GAB3 (GRB2-associated-binding protein 3), Homo sapiens [Q8WWW8]

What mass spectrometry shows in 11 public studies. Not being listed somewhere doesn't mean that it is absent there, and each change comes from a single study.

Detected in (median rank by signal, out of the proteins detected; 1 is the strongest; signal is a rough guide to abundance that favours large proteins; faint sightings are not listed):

peripheral blood leukemia cells | rank 4000 of 5800 (1 study)

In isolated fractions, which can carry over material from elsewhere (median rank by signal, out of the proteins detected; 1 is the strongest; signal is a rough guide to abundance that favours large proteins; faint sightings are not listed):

MOLM-14 cells, extracellular vesicles | rank 470 of 2800 (1 study)

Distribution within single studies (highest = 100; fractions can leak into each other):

DND-41 cells 100, NALL-1 cells 75, Kasumi-10 cells 71, MHH-CALL-3 cells 69, down to Jurkat cells 26

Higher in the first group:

human SEM B-cell acute lymphoblastic leukemia cells carrying an auxin-inducible degron on CTCF | CTCF degradation by IAA (24 h) vs untreated | 1.3x (n=3)
human SEM B-cell acute lymphoblastic leukemia cells carrying an auxin-inducible degron on CTCF | CTCF degradation by IAA (48 h) vs untreated | 1.5x (n=3)

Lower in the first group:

extracellular vesicles secreted by human MOLM-14 acute myeloid leukemia cells | 100 nM crenolanib vs DMSO control | 2x (n=3)
extracellular vesicles secreted by human MOLM-14 acute myeloid leukemia cells | 10 nM crenolanib plus 50 nM HPI-1 vs DMSO control | 1.8x (n=3)

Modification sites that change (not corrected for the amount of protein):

S344 phosphorylation (Q8WWW8): washed blood platelets from healthy adult volunteers | CRP-XL (10 µg/ml, 5 min) vs resting | 1.7x higher (n=5)
S344 phosphorylation (Q8WWW8): human skin-derived mast cells cultured from skin | SCF (8 min) vs untreated | 2.4x higher (n=3)
S344 phosphorylation (Q8WWW8): human skin-derived mast cells cultured from skin | SCF (30 min) vs untreated | 2.4x higher (n=3)
S344 phosphorylation (Q8WWW8): human skin-derived mast cells cultured from foreskin tissue | SCF (8 min) vs untreated | 2.4x higher (n=3)
S344 phosphorylation (Q8WWW8): human skin-derived mast cells cultured from foreskin tissue | SCF (30 min) vs untreated | 2.4x higher (n=3)
S371 phosphorylation (Q8WWW8): human skin-derived mast cells cultured from skin | SCF (8 min) vs untreated | 1.7x higher (n=3)
S371 phosphorylation (Q8WWW8): human skin-derived mast cells cultured from skin | SCF (30 min) vs untreated | 2x higher (n=3)
S371 phosphorylation (Q8WWW8): human skin-derived mast cells cultured from foreskin tissue | SCF (8 min) vs untreated | 1.7x higher (n=3)
S371 phosphorylation (Q8WWW8): human skin-derived mast cells cultured from foreskin tissue | SCF (30 min) vs untreated | 2x higher (n=3)
S482 phosphorylation (Q8WWW8): human BL-2 Burkitt lymphoma cells | 30 min anti-IgM stimulation vs unstimulated, both with DMSO solvent | 1.6x higher (n=2)
S482 phosphorylation (Q8WWW8): human cardiac myocytes (HCM) in culture | 10% serum (10 min) vs untreated | 2.8x higher (n=4)
S482 phosphorylation (Q8WWW8): human coronary artery endothelial cells in culture | VEGFA (5 min) vs untreated | 3.1x higher (n=4)
S482 phosphorylation (Q8WWW8): human coronary artery endothelial cells in culture | VEGFA (15 min) vs untreated | 3.5x higher (n=4)
S482 phosphorylation (Q8WWW8): human PANC-1 pancreatic carcinoma cells | vvDD-IL2 vaccinia virus infection vs mock | 1.5x higher (n=4)
Y560 phosphorylation (Q8WWW8): human K562 chronic myeloid leukemia cells and their imatinib-resistant derivative ImR | imatinib-resistant ImR vs parental K562, both drug-free | 2.6x lower (n=4)
Y560 phosphorylation (Q8WWW8): human K562 chronic myeloid leukemia cells and their imatinib-resistant derivative ImR | imatinib vs untreated in K562 | 4.5x lower (n=4)
Y560 phosphorylation (Q8WWW8): human skin-derived mast cells cultured from skin | SCF (8 min) vs untreated | quantified only in SCF 8 min (n=3)
Y560 phosphorylation (Q8WWW8): human skin-derived mast cells cultured from foreskin tissue | SCF (8 min) vs untreated | quantified only in SCF 8 min (n=3)